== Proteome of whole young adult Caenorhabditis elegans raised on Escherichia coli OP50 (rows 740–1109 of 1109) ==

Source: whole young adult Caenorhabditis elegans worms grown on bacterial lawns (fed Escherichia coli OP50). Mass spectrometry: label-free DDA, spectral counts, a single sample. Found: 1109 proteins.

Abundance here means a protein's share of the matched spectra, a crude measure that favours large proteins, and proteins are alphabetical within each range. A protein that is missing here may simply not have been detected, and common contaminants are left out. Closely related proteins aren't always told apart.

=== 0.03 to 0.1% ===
- ABC transporter domain-containing protein (abcf-3)
- Medium-chain acyl-CoA ligase ACSF2, mitochondrial (acs-1)
- adenosine deaminase (adah-1)
- KH domain-containing protein akap-1 (akap-1)
- Aldehyde dehydrogenase (alh-4)
- Multifunctional fusion protein (alh-6)
- Succinate-semialdehyde dehydrogenase, mitochondrial (alh-7)
- SUMO-activating enzyme subunit aos-1 (aos-1)
- Actin (arp-1)
- Actin-related protein 2/3 complex subunit (arx-3)
- Probable actin-related protein 2/3 complex subunit 2 (arx-4)
- ATPase asna-1 (asna-1)
- Peptidase A1 domain-containing protein (asp-14)
- AT hook Transcription Factor family (attf-2)
- GDP-mannose 4,6 dehydratase 1 (bre-1)
- Mitotic checkpoint protein bub-3 (bub-3)
- Palmitoyl-CoA hydrolase (C17C3.1)
- RutC family protein C23G10.2 (C23G10.2)
- RNA helicase (C24H12.4)
- Uncharacterized protein (C48E7.1)
- C-CAP/cofactor C-like domain-containing protein (cas-1)
- Cystathionine beta-synthase cbs-1 (cbs-1)
- SAP domain-containing ribonucleoprotein (ccar-1)
- Major sperm protein (CELE_F21H7.5)
- Regulator of microtubule dynamics protein 1 (CELE_F33H2.6)
- AMPK1_CBM domain-containing protein (CELE_F46H5.7)
- NADP-dependent oxidoreductase domain-containing protein (CELE_F53F1.2)
- Ribosomal L1 domain-containing protein (CELE_F53F4.11)
- Disease resistance R13L4/SHOC-2-like LRR domain-containing protein (CELE_F56A8.3)
- AAA+ ATPase domain-containing protein (CELE_F56F11.4)
- Secreted protein (CELE_F59B1.2)
- Putative rRNA methyltransferase (CELE_H06I04.3)
- formate--tetrahydrofolate ligase (CELE_K07E3.4)
- ATP synthase F(0) complex subunit e, mitochondrial (CELE_R04F11.2)
- EGF-like domain-containing protein (CELE_R09H10.5)
- 1,4-alpha-glucan branching enzyme (CELE_T04A8.7)
- Beta'-coat protein (CELE_Y41C4A.32)
- Transmembrane 9 superfamily member (CELE_Y41D4A.4)
- DeHydrogenases, Short chain (CELE_Y47G6A.22)
- Calponin-like protein clik-2 (clik-2)
- Calnexin (cnx-1)
- Cytochrome c oxidase subunit 6A, mitochondrial (cox-6A)
- Cytochrome oxidase c subunit VIb (cox-6b)
- Chondroitin proteoglycan 1 (cpg-1)
- Cathepsin B-like cysteine proteinase 5 (cpr-5)
- carnitine O-palmitoyltransferase (cpt-1)
- Cathepsin Z-1 (cpz-1)
- Conserved regulator of innate immunity protein 3 (cri-3)
- Calsequestrin (csq-1)
- Cytochrome c oxidase subunit 2 (ctc-2)
- Putative cystathionine gamma-lyase 2 (cth-2)
- Cytochrome P450 (cyp-25a2)
- DUF1525 domain-containing protein (d1054.10)
- C-1-tetrahydrofolate synthase, cytoplasmic (dao-3)
- Nucleolar protein dao-5 (dao-5)
- Lipoamide acyltransferase component of branched-chain alpha-keto acid dehydrogenase complex, mitochondrial (dbt-1)
- DAF-16/FOXO Controlled, germline Tumor affecting (dct-18)
- DNA damage-binding protein 1 (ddb-1)
- RNA helicase (ddx-27)
- Amiloride-sensitive sodium channel (del-6)
- NAD(P)-binding protein (dhs-12)
- DNaJ domain (Prokaryotic heat shock protein) (dnj-12)
- DYnein Light chain (Tctex type) (dylt-1)
- Delta(3),Delta(2)-enoyl-CoA isomerase (ech-4)
- Translation initiation factor eIF2B subunit epsilon (eif-2bepsilon)
- Eukaryotic translation initiation factor 2 subunit 2 (eif-2beta)
- Eukaryotic translation initiation factor 3 subunit E (eif-3.E)
- Eukaryotic translation initiation factor 6 (eif-6)
- Intron-binding protein aquarius (emb-4)
- Golgi apparatus protein 1 homolog (F14E5.2)
- Zinc finger CCCH domain-containing protein 15 homolog (F27D4.4)
- Probable glutaryl-CoA dehydrogenase, mitochondrial (F54D5.7)
- Vacuolar protein sorting-associated protein 35 (F59G1.3)
- Delta(9)-fatty-acid desaturase fat-7 (fat-7)
- peptidylprolyl isomerase (fkb-3)
- peptidylprolyl isomerase (fkb-5)
- Probable N-acetylgalactosaminyltransferase 8 (gly-8)
- GM2 Activator Protein family member (gmap-1)
- Probable GMP synthase [glutamine-hydrolyzing] (gmps-1)
- Aspartate aminotransferase (got-2.1)
- Probable glycerol-3-phosphate dehydrogenase, mitochondrial (gpdh-3)
- ABC-type antigen peptide transporter (haf-9)
- Histone H2A (his-3)
- High mobility group protein hmg-12 (hmg-12)
- Heterogeneous nuclear ribonucleoprotein K homolog (hrpk-1)
- Heat shock protein Hsp-12.2 (hsp-12.2)
- Eukaryotic translation initiation factor 4E-1 (ife-1)
- Probable calcium-binding mitochondrial carrier K02F3.2 (K02F3.2)
- KASH (Klarsicht/ANC-1/Syne Homology) Domain Protein (kdp-1)
- Fatty acid-binding protein homolog 5 (lbp-5)
- Fatty acid-binding protein homolog 7 (lbp-7)
- Galectin (lec-6)
- LAMP family protein lmp-1 (lmp-1)
- Lysophospholipid acyltransferase 5 (mboa-6)
- DNA replication licensing factor mcm-4 (mcm-4)
- DNA replication licensing factor MCM7 (mcm-7)
- Major facilitator superfamily (MFS) profile domain-containing protein (mct-2)
- Major facilitator superfamily (MFS) profile domain-containing protein (mct-3)
- Probable methionine synthase (metr-1)
- Mitochondrial 2-oxoglutarate/malate carrier protein (misc-1)
- Myosin regulatory light chain 2 (mlc-2)
- MYOsin heavy chain structural genes (myo-5)
- NADH dehydrogenase [ubiquinone] 1 alpha subcomplex subunit 8 (ndua-8)
- NADH dehydrogenase [ubiquinone] 1 beta subcomplex subunit 11, mitochondrial (ndub-11)
- cysteine desulfurase (nfs-1)
- PAN domain protein (noah-2)
- Vesicle-fusing ATPase (nsf-1)
- Nuclear migration protein nudC (nud-1)
- Proteasome subunit alpha type-7 (pas-4)
- Integrin beta pat-3 (pat-3)
- Piwi domain-containing protein (ppw-1)
- Zasp-like motif domain-containing protein (pqn-22)
- DUF1080 domain-containing protein (pqn-52)
- Prion-like (glutamine/asparagine-rich) domain bearing protein pqn-59 (pqn-59)
- Putative ATP synthase subunit f, mitochondrial (R53.4)
- Ras-related protein Rab-18 (rab-18)
- Rab8 (rab-8)
- DNA-directed RNA polymerases I and III subunit RPAC1 (rpac-40)
- Probable DNA-directed RNA polymerases I, II, and III subunit RPABC3 (rpb-8)
- Large ribosomal subunit protein uL23B (rpl-23A.2)
- Large ribosomal subunit protein uL24 (rpl-26)
- Large ribosomal subunit protein eL28 (rpl-28)
- Large ribosomal subunit protein eL34 (rpl-34)
- Large ribosomal subunit protein eL36 (rpl-36)
- Large ribosomal subunit protein eL43 (rpl-37A)
- Large ribosomal subunit protein P2 (rplp-2.2)
- Small ribosomal subunit protein eS26 (rps-26)
- Mitochondrial import inner membrane translocase subunit TIM50 (scpl-4)
- Alpha-soluble NSF attachment protein (snap-1)
- Sodium- and chloride-dependent betaine transporter (snf-3)
- Superoxide dismutase [Cu-Zn] (sod-1)
- Transcription elongation factor SPT5 (spt-5)
- Succinate--CoA ligase [GDP-forming] subunit beta, mitochondrial (sucg-1)
- Serine/threonine-protein phosphatase 2A regulatory subunit sur-6 (sur-6)
- Uncharacterized protein (tag-18)
- WW domain-containing protein (tcer-1)
- GOLD domain-containing protein (tmed-4)
- Troponin I 4 (tni-4)
- HEAT repeat-containing protein 1 homolog (toe-1)
- DNA topoisomerase 2 top-2 (top-2)
- TspO/MBR family protein (tspo-1)
- Titin homolog (ttn-1)
- Transthyretin-like protein 16 (ttr-16)
- Inositol monophosphatase ttx-7 (ttx-7)
- Thioredoxin domain-containing protein (txdc-12.2)
- Ubiquitin-like modifier-activating enzyme 5 (uba-5)
- UBC core domain-containing protein (ubc-20)
- UDP-Glucose Glycoprotein glucosylTransferase (uggt-1)
- NadR/Ttd14 AAA domain-containing protein (unc-132)
- UNC-45 (unc-45)
- RNA helicase (vbh-1)
- V-type proton ATPase subunit D (vha-14)
- VWFA domain-containing protein (vwa-8)
- Tryptophan--tRNA ligase, cytoplasmic (wars-1)
- Ribosome biogenesis protein WDR12 homolog (wdr-12)
- Importin N-terminal domain-containing protein (xpo-1)
- Ig-like domain-containing protein (zig-12)
- Uncharacterized protein ZK1073.1 (ZK1073.1)
- Probable mannose-6-phosphate isomerase (ZK632.4)

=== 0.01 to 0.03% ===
- Iron-sulfur clusters transporter ABCB7, mitochondrial (abtm-1)
- Anion exchange protein (abts-1)
- Acyl-CoA-binding protein homolog 1 (acbp-1)
- Isobutyryl-CoA dehydrogenase, mitochondrial (acdh-9)
- SAP domain-containing protein (acin-1)
- Acyl-coenzyme A oxidase acox-3 (acox-3)
- Putative acid phosphatase 1 (acp-1)
- 4-coumarate--CoA ligase (acs-14)
- Very long-chain fatty acid transport protein (acs-22)
- A-to-I RNA editing regulator adr-1 (adr-1)
- Serine/threonine-protein kinase akt-1 (akt-1)
- Protein argonaute-1 (alg-2)
- Chromatin target of PRMT1 protein C-terminal domain-containing protein (aly-3)
- Adenine phosphoribosyltransferase (aprt-1)
- Actin-related protein 3 (arx-1)
- Actin-related protein 2 (arx-2)
- Peptidase A1 domain-containing protein (asp-12)
- Putative pseudouridine synthase B0024.11 (B0024.11)
- Choline/carnitine acyltransferase domain-containing protein (B0395.3)
- ATP-dependent RNA helicase (B0511.6)
- Probable protein disulfide-isomerase A4 (C14B9.2)
- Proteasome activator complex subunit 4 (C14C10.5)
- Uncharacterized protein (C18B2.3)
- MYG1 protein C27H6.8 (C27H6.8)
- GrpE protein homolog, mitochondrial (C34C12.8)
- Cleft lip and palate transmembrane protein 1 homolog (C36B7.6)
- EF-hand domain-containing protein (cal-5)
- Probable manganese-transporting ATPase catp-8 (catp-8)
- CaDmium Responsive (cdr-6)
- DUF281 domain-containing protein (CELE_D1086.10)
- DUF19 domain-containing protein (CELE_D1086.6)
- CCHC-type domain-containing protein (CELE_F07E5.5)
- DeHydrogenases, Short chain (CELE_F20G2.2)
- D-lactate dehydrogenase (cytochrome) (CELE_F32D8.12)
- Protein CDV3 homolog (CELE_F42A10.5)
- ATP synthase subunit e, mitochondrial (CELE_F44E5.1)
- CUB_2 domain-containing protein (CELE_F54E2.1)
- DUF19 domain-containing protein (CELE_F55B11.2)
- Mitochondrial import inner membrane translocase subunit Tim21 (CELE_F56B3.11)
- DNA polymerase V (CELE_K04C2.2)
- NADP-dependent oxidoreductase domain-containing protein (CELE_K07C5.2)
- Elongation factor-like 1 (CELE_K10C3.5)
- DeHydrogenases, Short chain (CELE_R119.3)
- VWFA domain-containing protein (CELE_R193.2)
- WD_REPEATS_REGION domain-containing protein (CELE_T02H6.1)
- Cytochrome b-c1 complex subunit 7 (CELE_T02H6.11)
- EF-hand domain-containing protein (CELE_T03F1.11)
- Phosphate carrier protein, mitochondrial (CELE_T05F1.8)
- Ubiquitin carboxyl-terminal hydrolase 47 (CELE_T05H10.1)
- T20D4.11-like domain-containing protein (CELE_T13F3.6)
- Choline/carnitine acyltransferase domain-containing protein (CELE_T20B3.1)
- Fungal lipase-type domain-containing protein (CELE_T21H3.1)
- 60S ribosomal export protein NMD3 (CELE_T25G3.3)
- Golgi resident protein GCP60 (CELE_Y41E3.7)
- hydroxymethylglutaryl-CoA lyase (CELE_Y71G12B.10)
- Prion-like-(Q/N-rich)-domain-bearing protein (CELE_ZK180.6)
- CSD domain-containing protein (cey-1)
- RRM domain-containing protein (cfim-2)
- Calmodulin (cmd-1)
- Cathepsin B-like cysteine proteinase 6 (cpr-6)
- Choline/carnitine acyltransferase domain-containing protein (cpt-5)
- N-terminal acetyltransferase B complex subunit NAA25 homolog (cra-1)
- Centromere/kinetochore protein zw10 homolog (czw-1)
- D-aspartate oxidase 3 (ddo-3)
- RNA helicase (ddx-19)
- Uncharacterized oxidoreductase F53C11.3 (decr-1.1)
- P-granule-associated protein deps-1 (deps-1)
- Dehydrogenase/reductase SDR family member 4 (dhrs-4)
- DeHydrogenases, Short chain (dhs-19)
- Protein dif-1 (dif-1)
- Probable exosome complex exonuclease RRP44 (dis-3)
- Dynein light intermediate chain (dli-1)
- acylaminoacyl-peptidase (dpf-5)
- FHA domain-containing protein (edc-4)
- Peptidase M3A/M3B catalytic domain-containing protein (eelo-2)
- Guanine nucleotide-binding protein subunit alpha (egl-30)
- Elongator complex protein 1 (elpc-1)
- Putative phospholipase B-like 2 (F09B12.3)
- Pyridoxal phosphate homeostasis protein (F09E5.8)
- Probable phosphoserine aminotransferase (F26H9.5)
- Adenylate kinase isoenzyme 1 (F38B2.4)
- Monoglyceride lipase faah-4 (faah-4)
- Fatty-acid and retinol-binding protein 1 (far-3)
- Fatty acyl-CoA reductase (fard-1)
- Ubiquitin-like domain-containing protein (fau-1)
- Calponin-homology (CH) domain-containing protein (fln-2)
- Transmembrane GTPase fzo-1 (fzo-1)
- Glutamate--cysteine ligase (gcs-1)
- GMP reductase (gmpr-1)
- Glutamate-rich WD repeat-containing protein 1 (grwd-1)
- Gelsolin-like protein 1 (gsnl-1)
- Glutathione S-transferase P (gst-1)
- glutathione transferase (gst-27)
- Probable glutathione S-transferase 7 (gst-7)
- ABC-type antigen peptide transporter (haf-4)
- E3 ubiquitin-protein ligase hecd-1 (hecd-1)
- Homogentisate 1,2-dioxygenase (hgo-1)
- Histone H1.4 (hil-4)
- Histone 24 (his-24)
- Histone H3.3 type 1 (his-71)
- Hypoxanthine phosphoribosyltransferase (hprt-1)
- Argonaute protein hrde-1 (hrde-1)
- Heterogeneous nuclear ribonucleoprotein A1 (hrpa-1)
- RRM domain-containing protein (hrpu-2)
- MICOS complex subunit MIC60-1 (immt-1)
- Inositol-3-phosphate synthase (inos-1)
- Innexin (inx-13)
- Innexin-16 (inx-16)
- InTestinal NeureXin-like (itx-1)
- Putative tricarboxylate transport protein, mitochondrial (K11H3.3)
- Kynureninase (kynu-1)
- Fatty acid-binding protein homolog 9 (lbp-9)
- Collagen alpha-2(IV) chain (let-2)
- Adenylate kinase (let-754)
- Lissencephaly-1 homolog (lis-1)
- Low-density lipoprotein receptor-related protein (lrp-1)
- ATPase inhibitor mai-2, mitochondrial (mai-2)
- Microtubule-associated protein homolog maph-1.1 (maph-1.1)
- Plasma membrane calcium-transporting ATPase mca-1 (mca-1)
- MFS domain-containing protein (mct-4)
- Tubulin alpha-3 chain (mec-12)
- Succinate dehydrogenase cytochrome b560 subunit, mitochondrial (mev-1)
- MIF-like protein mif-2 (mif-2)
- MICOS complex subunit MIC27 (moma-1)
- Mitochondrial-processing peptidase subunit alpha (mppa-1)
- Multidrug resistance-associated protein 5 (mrp-5)
- Mitochondrial Ribosomal Protein, Large (mrpl-39)
- Ribosomal protein S11 (mrps-11)
- Ig-like domain-containing protein (mrps-27)
- mRNA transport homolog 4 (mtr-4)
- Single-stranded DNA-binding protein, mitochondrial (mtss-1)
- Nuclear cap-binding protein subunit 1 (ncbp-1)
- Neuronal calcium sensor 2 (ncs-2)
- NADH dehydrogenase [ubiquinone] 1 beta subcomplex subunit 10 (ndub-10)
- NADH dehydrogenase [ubiquinone] 1 beta subcomplex subunit 8, mitochondrial (ndub-8)
- Nuclear pore complex protein Nup98-Nup96 (npp-10)
- Nuclear Pore complex Protein (npp-9)
- DUF19 domain-containing protein (nspg-13)
- DUF19 domain-containing protein (nspg-9)
- Nematode Specific Peptide family (nsph-3.1)
- Cytosolic Fe-S cluster assembly factor NUBP1 homolog (nubp-1)
- Ufm1-specific protease (odr-8)
- Dolichyl-diphosphooligosaccharide--protein glycosyltransferase subunit 2 (ostd-1)
- Proteasome subunit alpha type-2 (pas-2)
- Proliferating cell nuclear antigen (pcn-1)
- Peptidase S28 (pcp-3)
- Prolyl carboxy peptidase like protein 5 (pcp-5)
- Peptide transporter family 1 (pept-1)
- Secreted protein (perm-2)
- Profilin-2 (pfn-2)
- Profilin-3 (pfn-3)
- p-GlycoProtein related (pgp-6)
- Purine nucleoside phosphorylase (pnp-1)
- Protein phosphatase ppm-1.G (ppm-1.G)
- Proline dehydrogenase 1, mitochondrial (prdh-1)
- Protein SDA1 homolog (pro-3)
- WD_REPEATS_REGION domain-containing protein (pwp-1)
- Pyrroline-5-carboxylate reductase (pycr-1)
- Ras-related protein Rab-10 (rab-10)
- small monomeric GTPase (rab-5)
- RRM domain-containing protein (rbm-3.2)
- Reticulon-like protein (ret-1)
- Dynamin-type G domain-containing protein (rme-1)
- Endocytosis protein RME-8 (rme-8)
- Ribonucleoside-diphosphate reductase large subunit (rnr-1)
- Large ribosomal subunit protein eL24 (rpl-24)
- Large ribosomal subunit protein uL29 (rpl-35)
- Large ribosomal subunit protein eL42 (rpl-36A)
- Probable 26S proteasome regulatory subunit rpn-6.1 (rpn-6.1)
- DNA-directed RNA polymerase subunit (rpoa-1)
- Ubiquitin-like protein 1-ribosomal protein eS31 fusion protein (rps-27A)
- Small ribosomal subunit protein uS14 (rps-29)
- Probable 26S proteasome regulatory subunit 6B (rpt-3)
- Ribosome biogenesis regulatory protein homolog (rrsr-1)
- Probable splicing factor, arginine/serine-rich 6 (rsp-6)
- Methanethiol oxidase (semo-1)
- SGTA homodimerisation domain-containing protein (sgt-1)
- Small ubiquitin-related modifier (smo-1)
- Probable small nuclear ribonucleoprotein Sm D2 (snr-4)
- Dolichyl-diphosphooligosaccharide--protein glycosyltransferase subunit stt-3 (stt-3)
- Putative aminopeptidase-2 (T16G12.1)
- Anamorsin homolog (T20B12.7)
- Pre-rRNA-processing protein TSR1 homolog (tag-151)
- GOLD domain-containing protein (tmed-10)
- TropoNin T (tnt-3)
- Mitochondrial import receptor subunit TOM20 homolog (tomm-20)
- Mitochondrial import receptor subunit tomm-70 (tomm-70)
- Translocon-associated protein subunit beta (trap-2)
- Translocon-associated protein subunit gamma (trap-3)
- Elongation factor Ts, mitochondrial (tsfm-1)
- Transthyretin-like family protein (ttr-14)
- Transthyretin-like protein 2 (ttr-2)
- E3 ubiquitin-protein ligase UBR5 (ubr-5)
- Ubiquitin fusion degradation protein 3 homolog (ufd-3)
- Putative UDP-glucuronosyltransferase ugt-58 (ugt-58)
- Uterine Lumin Expressed/locailized (ule-5)
- Uridine and thymidine phosphorylase (upp-1)
- Ubiquitin carboxyl-terminal hydrolase 39 (usp-39)
- Ubiquitin carboxyl-terminal hydrolase (usp-4)
- Ubiquitin carboxyl-terminal hydrolase (usp-5)
- DRIM domain-containing protein (utp-20)
- V-type proton ATPase 16 kDa proteolipid subunit c 2 (vha-2)
- Zinc finger protein ZPR1 homolog (W03F9.1)
- Ig-like domain-containing protein (wrk-1)
- Exportin-2 (xpo-2)
- Ribosome biogenesis protein NOP53 (Y39B6A.33)
- L-2-hydroxyglutarate dehydrogenase, mitochondrial (Y45G12B.3)
- Ribosome production factor 2 homolog (Y54E10A.10)
- Putative phospholipase B-like 3 (Y54F10AM.8)
- Translation initiation factor eIF2B subunit alpha (ZK1098.4)
- Zinc finger protein ztf-7 (ztf-7)